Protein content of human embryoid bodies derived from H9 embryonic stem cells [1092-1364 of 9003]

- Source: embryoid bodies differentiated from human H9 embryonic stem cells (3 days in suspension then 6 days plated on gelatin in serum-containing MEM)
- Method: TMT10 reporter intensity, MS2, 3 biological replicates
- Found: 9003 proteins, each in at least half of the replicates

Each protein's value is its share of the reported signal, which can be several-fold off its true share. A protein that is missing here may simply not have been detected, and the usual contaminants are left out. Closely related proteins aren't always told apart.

rank	gene	description	abundance (%)
1092	LMAN1	Protein ERGIC-53	0.023
1093	EIF3D	Eukaryotic translation initiation factor 3 subunit D	0.023
1094	SDHB	Succinate dehydrogenase [ubiquinone] iron-sulfur subunit, mitochondrial	0.023
1095	TIMM44	Mitochondrial import inner membrane translocase subunit TIM44	0.023
1096	RPN2	Dolichyl-diphosphooligosaccharide--protein glycosyltransferase subunit 2	0.023
1097	KDM1A	Lysine-specific histone demethylase 1A	0.023
1098	ZMYM4	Zinc finger MYM-type protein 4	0.023
1099	ANLN	Anillin	0.023
1100	ACADVL	Very long-chain specific acyl-CoA dehydrogenase, mitochondrial	0.023
1101	DOCK1	Dedicator of cytokinesis 1	0.023
1102	CLIC1	Chloride intracellular channel protein 1	0.023
1103	CCDC88A	Girdin	0.023
1104	SMC5	Structural maintenance of chromosomes protein 5	0.023
1105	RPL12	Large ribosomal subunit protein uL11	0.023
1106	CRYAB	Alpha-crystallin B chain	0.023
1107	MAD1L1	Mitotic spindle assembly checkpoint protein MAD1	0.023
1108	PITPNA	Phosphatidylinositol transfer protein alpha isoform	0.023
1109	FBLN1	Fibulin-1	0.023
1110	TPX2	Targeting protein for Xklp2	0.023
1111	ERP44	Endoplasmic reticulum resident protein 44	0.023
1112	GALNT2	Polypeptide N-acetylgalactosaminyltransferase 2	0.023
1113	FLII	Protein flightless-1 homolog	0.023
1114	OGT	UDP-N-acetylglucosamine--peptide N-acetylglucosaminyltransferase 110 kDa subunit	0.023
1115	SLC2A3/SLC2A14	Solute carrier family 2, facilitated glucose transporter member 3	0.023
1116	SMARCAD1	SWI/SNF-related matrix-associated actin-dependent regulator of chromatin subfamily A containing DEAD/H box 1	0.023
1117	ESYT1	Extended synaptotagmin-1	0.023
1118	IGF1R	Insulin-like growth factor 1 receptor	0.023
1119	LAMB2	Laminin subunit beta-2	0.023
1120	STAT5B/STAT5A	Signal transducer and activator of transcription 5B	0.023
1121	GNPDA1	Glucosamine-6-phosphate deaminase 1	0.023
1122	RPL19	Large ribosomal subunit protein eL19	0.023
1123	ZC3H4	Zinc finger CCCH domain-containing protein 4	0.023
1124	VPS4A	Vacuolar protein sorting-associated protein 4A	0.023
1125	PPP2R2A	Serine/threonine-protein phosphatase 2A 55 kDa regulatory subunit B alpha isoform	0.023
1126	ANKRD17	Ankyrin repeat domain-containing protein 17	0.023
1127	ARID1B	AT-rich interactive domain-containing protein 1B	0.023
1128	UPF2	Regulator of nonsense transcripts 2	0.023
1129	DNMT3A	DNA (cytosine-5)-methyltransferase 3A	0.023
1130	CAPN2	Calpain-2 catalytic subunit	0.023
1131	H0YHG0	DnaJ homolog subfamily C member 14	0.023
1132	PEPD	Xaa-Pro dipeptidase	0.023
1133	HSD17B10	3-hydroxyacyl-CoA dehydrogenase type-2	0.023
1134	PSME3	Proteasome activator complex subunit 3	0.023
1135	CWC27	Spliceosome-associated protein CWC27 homolog	0.023
1136	LLGL1	Lethal(2) giant larvae protein homolog 1	0.023
1137	ZC3H15	Zinc finger CCCH domain-containing protein 15	0.023
1138	LGALS1	Galectin-1	0.023
1139	TRIP12	E3 ubiquitin-protein ligase TRIP12	0.023
1140	MAPK1	Mitogen-activated protein kinase 1	0.023
1141	OGDH	2-oxoglutarate dehydrogenase complex component E1	0.023
1142	EHD1	EH domain-containing protein 1	0.023
1143	EIF2S1	Eukaryotic translation initiation factor 2 subunit 1	0.023
1144	SAMM50	Sorting and assembly machinery component 50 homolog	0.023
1145	ZYX	Zyxin	0.023
1146	CECR2	Chromatin remodeling regulator CECR2	0.023
1147	LARS2	Leucine--tRNA ligase, mitochondrial	0.023
1148	UQCRC1	Cytochrome b-c1 complex subunit 1, mitochondrial	0.023
1149	CIP2A	Protein CIP2A	0.023
1150	NCOR1	Nuclear receptor corepressor 1	0.023
1151	CSNK2A1/CSNK2A3	Casein kinase II subunit alpha	0.023
1152	NEK9	Serine/threonine-protein kinase Nek9	0.023
1153	BASP1	Brain acid soluble protein 1	0.023
1154	MLEC	Malectin	0.023
1155	NSFL1C	NSFL1 cofactor p47	0.023
1156	ARF1	ADP-ribosylation factor 1	0.023
1157	VDAC3	Non-selective voltage-gated ion channel VDAC3	0.023
1158	ACO1	Cytoplasmic aconitate hydratase	0.023
1159	COL6A1	Collagen alpha-1(VI) chain	0.022
1160	TRIP11	Thyroid receptor-interacting protein 11	0.022
1161	ACTR1A	Alpha-centractin	0.022
1162	GSR	Glutathione reductase, mitochondrial	0.022
1163	USP10	Ubiquitin carboxyl-terminal hydrolase 10	0.022
1164	DDAH2	Putative hydrolase DDAH2	0.022
1165	SNX6	Sorting nexin-6	0.022
1166	OSBPL8	Oxysterol-binding protein-related protein 8	0.022
1167	POLR3A	DNA-directed RNA polymerase III subunit RPC1	0.022
1168	PRDX4	Peroxiredoxin-4	0.022
1169	VAPA	Vesicle-associated membrane protein-associated protein A	0.022
1170	RPS6KA1	Ribosomal protein S6 kinase alpha-1	0.022
1171	NOC2L	Nucleolar complex protein 2 homolog	0.022
1172	DLGAP5	Disks large-associated protein 5	0.022
1173	IVNS1ABP	Influenza virus NS1A-binding protein	0.022
1174	CPS1	Carbamoyl-phosphate synthase [ammonia], mitochondrial	0.022
1175	SRBD1	S1 RNA-binding domain-containing protein 1	0.022
1176	WDR36	WD repeat-containing protein 36	0.022
1177	RPL35A	Large ribosomal subunit protein eL33	0.022
1178	WDR82	WD repeat-containing protein 82	0.022
1179	GOT1	Aspartate aminotransferase, cytoplasmic	0.022
1180	IVD	Isovaleryl-CoA dehydrogenase, mitochondrial	0.022
1181	MTOR	Serine/threonine-protein kinase mTOR	0.022
1182	SLC39A10	Zinc transporter ZIP10	0.022
1183	WDR44	WD repeat-containing protein 44	0.022
1184	COPS2	COP9 signalosome complex subunit 2	0.022
1185	EIF3E	Eukaryotic translation initiation factor 3 subunit E	0.022
1186	PGRMC1	Membrane-associated progesterone receptor component 1	0.022
1187	POR	NADPH--cytochrome P450 reductase	0.022
1188	PSMB5	Proteasome subunit beta type-5	0.022
1189	MICAL1	[F-actin]-monooxygenase MICAL1	0.022
1190	SPECC1L	Cytospin-A	0.022
1191	CHD1L	Chromodomain-helicase-DNA-binding protein 1-like	0.022
1192	LETM1	Mitochondrial proton/calcium exchanger protein	0.022
1193	DNMT3B	DNA (cytosine-5)-methyltransferase 3B	0.022
1194	CTTNBP2NL	CTTNBP2 N-terminal-like protein	0.022
1195	RTRAF	RNA transcription, translation and transport factor protein	0.022
1196	NUP107	Nuclear pore complex protein Nup107	0.022
1197	TBL3	Transducin beta-like protein 3	0.022
1198	IPO7	Importin-7	0.022
1199	EIF2A	Eukaryotic translation initiation factor 2A	0.022
1200	PDCD4	Programmed cell death protein 4	0.022
1201	NCAPH	Condensin complex subunit 2	0.022
1202	EIF3H	Eukaryotic translation initiation factor 3 subunit H	0.022
1203	LBR	Delta(14)-sterol reductase LBR	0.022
1204	HMGN1	Non-histone chromosomal protein HMG-14	0.022
1205	HEXB	Beta-hexosaminidase subunit beta	0.022
1206	SF3A3	Splicing factor 3A subunit 3	0.022
1207	TRIO	Triple functional domain protein	0.022
1208	ERICH5	Glutamate-rich protein 5	0.022
1209	HARS1	Histidine--tRNA ligase, cytoplasmic	0.022
1210	NUP88	Nuclear pore complex protein Nup88	0.022
1211	DSTN	Destrin	0.022
1212	MTAP	S-methyl-5'-thioadenosine phosphorylase	0.022
1213	DICER1	Endoribonuclease Dicer	0.022
1214	CEMIP2	Cell surface hyaluronidase CEMIP2	0.022
1215	UTP15	U3 small nucleolar RNA-associated protein 15 homolog	0.022
1216	MTDH	Protein LYRIC	0.022
1217	RFC2	Replication factor C subunit 2	0.022
1218	MARCKSL1	MARCKS-related protein	0.022
1219	PPL	Periplakin	0.022
1220	SCRN1	Secernin-1	0.022
1221	CPSF2	Cleavage and polyadenylation specificity factor subunit 2	0.022
1222	CYRIB	CYFIP-related Rac1 interactor B	0.021
1223	MANBA	Beta-mannosidase	0.021
1224	MGA	MAX gene-associated protein	0.021
1225	PES1	Pescadillo homolog	0.021
1226	ETFB	Electron transfer flavoprotein subunit beta	0.021
1227	CHORDC1	Cysteine and histidine-rich domain-containing protein 1	0.021
1228	RBBP4	Histone-binding protein RBBP4	0.021
1229	PPP4R3A	Serine/threonine-protein phosphatase 4 regulatory subunit 3A	0.021
1230	AIFM1	Apoptosis-inducing factor 1, mitochondrial	0.021
1231	CELF1	CUGBP Elav-like family member 1	0.021
1232	LASP1	LIM and SH3 domain protein 1	0.021
1233	NXF1	Nuclear RNA export factor 1	0.021
1234	RAB7A	Ras-related protein Rab-7a	0.021
1235	MAP2K6	Dual specificity mitogen-activated protein kinase kinase 6	0.021
1236	RPL29	Large ribosomal subunit protein eL29	0.021
1237	GATD3	Glutamine amidotransferase-like class 1 domain-containing protein 3, mitochondrial	0.021
1238	KIF21A	Kinesin-like protein KIF21A	0.021
1239	THYN1	Thymocyte nuclear protein 1	0.021
1240	TKFC	Triokinase/FMN cyclase	0.021
1241	NUP188	Nucleoporin NUP188	0.021
1242	WASHC2A	WASH complex subunit 2A	0.021
1243	NUDT21	Cleavage and polyadenylation specificity factor subunit 5	0.021
1244	ANAPC1	Anaphase-promoting complex subunit 1	0.021
1245	RNH1	Ribonuclease inhibitor	0.021
1246	CHD8	Chromodomain-helicase-DNA-binding protein 8	0.021
1247	WDR33	pre-mRNA 3' end processing protein WDR33	0.021
1248	TRMT10C	tRNA methyltransferase 10 homolog C	0.021
1249	CPSF3	Cleavage and polyadenylation specificity factor subunit 3	0.021
1250	CCDC6	Coiled-coil domain-containing protein 6	0.021
1251	CRNKL1	Crooked neck-like protein 1	0.021
1252	BCR	Breakpoint cluster region protein	0.021
1253	BRD4	Bromodomain-containing protein 4	0.021
1254	PDHX	Pyruvate dehydrogenase protein X component, mitochondrial	0.021
1255	SLC25A11	Mitochondrial 2-oxoglutarate/malate carrier protein	0.021
1256	PCNP	PEST proteolytic signal-containing nuclear protein	0.021
1257	NUP54	Nucleoporin p54	0.021
1258	PCBP2	Poly(rC) binding protein 2	0.021
1259	SMG1	Serine/threonine-protein kinase SMG1	0.021
1260	CNOT3	CCR4-NOT transcription complex subunit 3	0.021
1261	SLC2A1	Solute carrier family 2, facilitated glucose transporter member 1	0.021
1262	TJP2	Tight junction protein 2	0.021
1263	RHOA	Transforming protein RhoA	0.021
1264	P3H1	Prolyl 3-hydroxylase 1	0.021
1265	PTPN12	Tyrosine-protein phosphatase non-receptor type 12	0.021
1266	ACTR2	Actin-related protein 2	0.021
1267	WDR3	WD repeat-containing protein 3	0.021
1268	UHRF1	E3 ubiquitin-protein ligase UHRF1	0.021
1269	ADD1	Alpha-adducin	0.021
1270	SPEN	Msx2-interacting protein	0.021
1271	EIF3F	Eukaryotic translation initiation factor 3 subunit F	0.021
1272	PIK3C3	Phosphatidylinositol 3-kinase catalytic subunit type 3	0.021
1273	G3BP2	Ras GTPase-activating protein-binding protein 2	0.021
1274	BTF3	Transcription factor BTF3	0.021
1275	ATP2B1	Plasma membrane calcium-transporting ATPase 1	0.021
1276	QKI	KH domain-containing RNA-binding protein QKI	0.021
1277	CXADR	Coxsackievirus and adenovirus receptor	0.021
1278	FANCI	Fanconi anemia group I protein	0.021
1279	GNL2	Nucleolar GTP-binding protein 2	0.021
1280	DDX6	Probable ATP-dependent RNA helicase DDX6	0.021
1281	SNX1	Sorting nexin-1	0.021
1282	SVIL	Supervillin	0.021
1283	STT3B	Dolichyl-diphosphooligosaccharide--protein glycosyltransferase subunit STT3B	0.021
1284	GOLGA2	Golgin subfamily A member 2	0.021
1285	RPL23	Large ribosomal subunit protein uL14	0.021
1286	ENO3	Beta-enolase	0.021
1287	TXLNA	Alpha-taxilin	0.021
1288	MAN2A1	Alpha-mannosidase 2	0.021
1289	SH3GL1	Endophilin-A2	0.021
1290	CSRP2	Cysteine and glycine-rich protein 2	0.021
1291	USP48	Ubiquitin carboxyl-terminal hydrolase 48	0.021
1292	POLDIP3	Polymerase delta-interacting protein 3	0.021
1293	KPNA2	Importin subunit alpha-1	0.021
1294	ARID3B	AT-rich interactive domain-containing protein 3B	0.02
1295	RBM27	RNA-binding protein 27	0.02
1296	SFRP2	Secreted frizzled-related protein 2	0.02
1297	XPNPEP1	Xaa-Pro aminopeptidase 1	0.02
1298	H1-0	Histone H1.0	0.02
1299	GAPVD1	GTPase-activating protein and VPS9 domain-containing protein 1	0.02
1300	DIS3L2	DIS3-like exonuclease 2	0.02
1301	MLH1	DNA mismatch repair protein Mlh1	0.02
1302	RPRD2	Regulation of nuclear pre-mRNA domain-containing protein 2	0.02
1303	LAS1L	Ribosomal biogenesis protein LAS1L	0.02
1304	MMUT	Methylmalonyl-CoA mutase, mitochondrial	0.02
1305	PDLIM7	PDZ and LIM domain protein 7	0.02
1306	ZC3H14	Zinc finger CCCH domain-containing protein 14	0.02
1307	CTBP1	C-terminal-binding protein 1	0.02
1308	RPS24	Small ribosomal subunit protein eS24	0.02
1309	PFDN2	Prefoldin subunit 2	0.02
1310	GLO1	Lactoylglutathione lyase	0.02
1311	DCTN2	Dynactin subunit 2	0.02
1312	CAPN1	Calpain-1 catalytic subunit	0.02
1313	DHX29	ATP-dependent RNA helicase DHX29	0.02
1314	RPS21	Small ribosomal subunit protein eS21	0.02
1315	ALDH2	Aldehyde dehydrogenase, mitochondrial	0.02
1316	ABCC1	Multidrug resistance-associated protein 1	0.02
1317	LMO7	LIM domain only protein 7	0.02
1318	ATP11C	Phospholipid-transporting ATPase IG	0.02
1319	HADH	Hydroxyacyl-coenzyme A dehydrogenase, mitochondrial	0.02
1320	TUT4	Terminal uridylyltransferase 4	0.02
1321	DDX54	ATP-dependent RNA helicase DDX54	0.02
1322	GRIPAP1	GRIP1-associated protein 1	0.02
1323	AK3	GTP:AMP phosphotransferase AK3, mitochondrial	0.02
1324	ACSL3	Fatty acid CoA ligase Acsl3	0.02
1325	EPS15L1	Epidermal growth factor receptor substrate 15-like 1	0.02
1326	IQGAP3	Ras GTPase-activating-like protein IQGAP3	0.02
1327	SUCLG2	Succinate--CoA ligase [GDP-forming] subunit beta, mitochondrial	0.02
1328	SRSF9	Serine/arginine-rich splicing factor 9	0.02
1329	EIF2B1	Translation initiation factor eIF2B subunit alpha	0.02
1330	RB1	Retinoblastoma-associated protein	0.02
1331	VAV2	Guanine nucleotide exchange factor VAV2	0.02
1332	TUBGCP2	Gamma-tubulin complex component 2	0.02
1333	RAB6A	Ras-related protein Rab-6A	0.02
1334	PLCH1	1-phosphatidylinositol 4,5-bisphosphate phosphodiesterase eta-1	0.02
1335	DDX10	Probable ATP-dependent RNA helicase DDX10	0.02
1336	CPSF7	Cleavage and polyadenylation specificity factor subunit 7	0.02
1337	PAPOLA	Poly(A) polymerase alpha	0.02
1338	PPIF	Peptidyl-prolyl cis-trans isomerase F, mitochondrial	0.02
1339	DNAJA1	DnaJ homolog subfamily A member 1	0.02
1340	RAP1GDS1	Rap1 GTPase-GDP dissociation stimulator 1	0.02
1341	MON2	Protein MON2 homolog	0.02
1342	WDR11	WD repeat-containing protein 11	0.02
1343	ALPL	Alkaline phosphatase, tissue-nonspecific isozyme	0.02
1344	SMU1	WD40 repeat-containing protein SMU1	0.02
1345	TPM2	Beta tropomyosin isoform	0.02
1346	SELENBP1	Methanethiol oxidase	0.02
1347	SKIC2	Superkiller complex protein 2	0.02
1348	GIT1	ARF GTPase-activating protein GIT1	0.02
1349	SEC63	Translocation protein SEC63 homolog	0.02
1350	PCCA	Propionyl-CoA carboxylase alpha chain, mitochondrial	0.02
1351	EXOC2	Exocyst complex component 2	0.02
1352	BRD3	Bromodomain-containing protein 3	0.02
1353	TOR1AIP1	Torsin-1A-interacting protein 1	0.02
1354	EPS15	Epidermal growth factor receptor substrate 15	0.02
1355	YTHDF2	YTH domain-containing family protein 2	0.02
1356	PSMD4	26S proteasome non-ATPase regulatory subunit 4	0.02
1357	ZNF185	Zinc finger protein 185	0.02
1358	PSMD10	26S proteasome non-ATPase regulatory subunit 10	0.02
1359	PRDX5	Peroxiredoxin-5, mitochondrial	0.02
1360	THOC1	THO complex subunit 1	0.02
1361	SUMO1	Small ubiquitin-related modifier 1	0.02
1362	NT5C2	Cytosolic purine 5'-nucleotidase	0.02
1363	CDC27	Cell division cycle protein 27 homolog	0.02
1364	CARM1	Histone-arginine methyltransferase CARM1	0.02